== guaC (GMP reductase), Bacillus subtilis ==

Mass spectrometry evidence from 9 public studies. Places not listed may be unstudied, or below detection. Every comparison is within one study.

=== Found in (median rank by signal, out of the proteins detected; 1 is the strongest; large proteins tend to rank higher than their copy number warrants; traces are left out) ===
- pellicle biofilm  #490 of 2500 (1 study)
- spores  #800 of 1800 (1 study)
- cultured cells  #800 of 1700 (5 studies, 660 to 970)
- spores and germinating cells  #1000 of 1500 (1 study)

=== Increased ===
- cytosolic fraction of Bacillus subtilis 168 carrying pRAG3::isaA grown in LB medium | subtilin-induced IsaA production (2 h) vs non-induced | quantified only in IsaA induced (n=3)
- pellicle biofilm of Bacillus subtilis NCIB 3610 | 20 h vs 8 h of biofilm growth | 1.9× (n=3)